SPBC13G1.02 (Probable mannose-1-phosphate guanyltransferase), Schizosaccharomyces pombe

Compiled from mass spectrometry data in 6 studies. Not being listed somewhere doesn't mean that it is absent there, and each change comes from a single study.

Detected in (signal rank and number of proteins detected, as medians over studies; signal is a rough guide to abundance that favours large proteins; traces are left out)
* cultured cells | no. 520 of 1800 (4 studies, 440 to 680)

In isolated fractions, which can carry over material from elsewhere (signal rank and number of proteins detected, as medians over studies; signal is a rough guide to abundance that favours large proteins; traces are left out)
* cultured cells, culture medium | no. 420 of 2800 (1 study)

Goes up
* culture medium of Schizosaccharomyces pombe cells grown in defined synthetic medium for 12 h; phosphate starvation for 12 h vs phosphate-replete medium: 1.8-fold (n=3)

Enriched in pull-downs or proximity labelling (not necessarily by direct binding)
* Protein A pull-downs from Schizosaccharomyces pombe cells; Bin3-Protein A pull-down vs untagged control pull-down: quantified only in Bin3 bait (n=2)